# Rattus norvegicus Naga (Alpha-N-acetylgalactosaminidase) [Q66H12]

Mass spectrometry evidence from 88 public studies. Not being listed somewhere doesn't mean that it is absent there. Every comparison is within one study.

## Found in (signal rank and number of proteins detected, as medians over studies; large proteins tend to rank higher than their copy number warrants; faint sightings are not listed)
* prostate [no. 220 of 3900 (1 study)]
* dorsal striatum [no. 35 of 66 (1 study)]
* prefrontal cortex [no. 42 of 64 (1 study)]
* amygdala [no. 46 of 76 (1 study)]
* NR8383 macrophages [no. 220 of 1300 (1 study)]
* bronchoalveolar lavage fluid [no. 130 of 470 (1 study)]
* NR8383 cells [no. 450 of 3700 (2 studies, 300 to 600)]
* intestinal fluid [no. 210 of 480 (1 study)]
* bone marrow mesenchymal stromal cells [no. 850 of 7300 (1 study)]
* ependymal cells [no. 360 of 1100 (1 study)]
* Sertoli cells [no. 740 of 4400 (1 study)]
* urine [no. 490 of 1900 (1 study)]
* thymus [no. 720 of 3800 (1 study)]
* cultured neuronal cells [no. 960 of 6300 (1 study)]
* saliva [no. 240 of 360 (1 study)]
* cardiomyocyte-neuron co-culture [no. 660 of 2500 (1 study)]
* kidney tubules [no. 1100 of 5900 (1 study)]
* skin [no. 430 of 780 (1 study)]
* oligodendrocyte precursor cells [no. 920 of 3400 (1 study)]
* C6 cells [no. 520 of 1100 (2 studies, 500 to 540)]
* INS-1E cells [no. 1300 of 6300 (2 studies, 880 to 1800)]
* ovary [no. 840 of 2400 (1 study)]
* PC12 cells [no. 1100 of 3700 (2 studies, 410 to 1800)]
* cochlea [no. 800 of 2000 (1 study)]
* spleen [no. 930 of 2600 (1 study)]
* colon [no. 770 of 1800 (1 study)]
* submandibular gland [no. 1300 of 4700 (1 study)]
* atrial cardiomyocytes [no. 1300 of 4400 (1 study)]
* cardiomyocytes [no. 1200 of 3500 (4 studies, 800 to 1200)]
* lung [no. 1400 of 5100 (3 studies, 790 to 1700)]
* cortical neurons [no. 1200 of 3300 (2 studies, 1100 to 1200)]
* lateral septum [no. 1300 of 3800 (1 study)]
* kidney [no. 1300 of 4000 (6 studies, 740 to 1500)]
* neurointermediate lobe of pituitary [no. 1900 of 7400 (2 studies, 1200 to 2600)]
* glomerulus [no. 1800 of 6200 (1 study)]
* RCS cells [no. 1400 of 3400 (1 study)]
* left atrium [no. 1800 of 5600 (1 study)]
* INS-1 832/13 cells [no. 1400 of 3200 (1 study)]
* liver [no. 1400 of 3300 (12 studies, middle half 1200 to 1600)]
* heart ventricle [no. 1200 of 2100 (1 study)]
* left ventricle [no. 2000 of 5400 (1 study)]
* INS-1 cells [no. 1900 of 5000 (1 study)]
* right ventricle [no. 2000 of 5300 (1 study)]
* cardiac fibroblasts [no. 1500 of 2800 (1 study)]
* right atrium [no. 2200 of 5700 (1 study)]
* heart [no. 2000 of 4500 (6 studies, 1400 to 2300)]
* frontal cortex [no. 2300 of 5800 (2 studies, 1900 to 2700)]
* primitive heart tube [no. 2600 of 7100 (1 study)]
* trigeminal ganglion [no. 2200 of 4800 (1 study)]
* brain [no. 1900 of 3200 (3 studies, 1700 to 3700)]
* heart left ventricle [no. 1900 of 3300 (4 studies, 1800 to 2100)]
* spinal cord [no. 2600 of 5500 (4 studies, 1700 to 3400)]
* astrocytes [no. 2300 of 3700 (1 study)]
* skeletal muscle [no. 2300 of 3400 (1 study)]
* hippocampus [no. 2900 of 5600 (5 studies, 2500 to 3600)]
* testis [no. 2500 of 4200 (2 studies, 1600 to 3500)]
* nucleus accumbens [no. 3200 of 5900 (2 studies, 2700 to 3700)]
* spermatids [no. 2700 of 4200 (1 study)]
* R28 cells [no. 2800 of 4200 (1 study)]
* cerebellar white matter [no. 3100 of 4900 (1 study)]
* spermatocytes [no. 3000 of 4300 (1 study)]
* heart primordium [no. 3900 of 7200 (1 study)]
* cerebellum molecular layer [no. 3300 of 5100 (1 study)]

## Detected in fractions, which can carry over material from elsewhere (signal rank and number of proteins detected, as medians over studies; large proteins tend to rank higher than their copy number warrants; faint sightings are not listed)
* cultured neuronal cells, culture medium [no. 410 of 2900 (1 study)]
* INS-1E cells, membranes [no. 930 of 9300 (1 study)]
* cultured neurons, membranes [no. 650 of 2300 (1 study)]
* frontal cortex, synaptosomes [no. 1600 of 6700 (1 study)]
* L6 myoblasts, membranes [no. 1700 of 6200 (1 study)]

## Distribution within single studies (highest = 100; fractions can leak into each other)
* spleen 100, kidney 86, liver 57, lung 46, down to heart 17
* kidney 100, lung 73, skeletal muscle 43, testis 26
* fractions of INS-1E cells: membranes 100, whole 44, nucleus 14, cytoplasm 4

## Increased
* 3 days of differentiation vs undifferentiated myoblasts [membrane-enriched fraction of rat L6 myoblast cell line differentiated into myotubes]: 1.8x (n=3)
* 7-day myotubes vs undifferentiated myoblasts [membrane-enriched fraction of rat L6 myoblast cell line differentiated into myotubes]: 1.6x (n=3)
* Torin1 vs untreated, Fam134a knockout [rat RCS chondrosarcoma cells]: 1.5x (n=4)
* Torin1 vs untreated, Tex264 knockout [rat RCS chondrosarcoma cells]: 1.6x (n=4)

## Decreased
* bile acid diet (1% w/w, 10 days) vs control diet [colonic epithelial cells isolated from male Wistar Munich rats]: 1.4x (n=5)

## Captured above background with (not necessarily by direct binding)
* UV crosslinking vs no UV, after pacSph labelling [streptavidin pull-downs of pacSph-labelled sphingolipid-protein complexes from Sgpl1-knockout rat Ins1E cells]: 6.5x (n=4, technical repeats)

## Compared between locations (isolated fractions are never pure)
* C6 glioma cells vs astrocytes [Rattus norvegicus]: quantified only in C6 glioma (n=11)
* cardiac fibroblasts vs cardiomyocytes [Rattus norvegicus]: 1.5x lower (n=3)
* cytoplasm vs total lysate [Rattus norvegicus INS-1E cells]: 15x lower (n=3)
* membrane fraction vs total lysate [Rattus norvegicus INS-1E cells]: 1.8x higher (n=3)
* nucleus vs total lysate [Rattus norvegicus INS-1E cells]: 3.2x lower (n=3)
* kidney vs lung [Rattus norvegicus]: 2.1x higher (n=8, technical repeats)
* liver vs brain [Rattus norvegicus]: 2.1x higher (n=8, technical repeats)
* leg muscle vs kidney [Rattus norvegicus]: 2.1x lower (n=4)
* testis vs kidney [Rattus norvegicus]: 3.6x lower (n=4)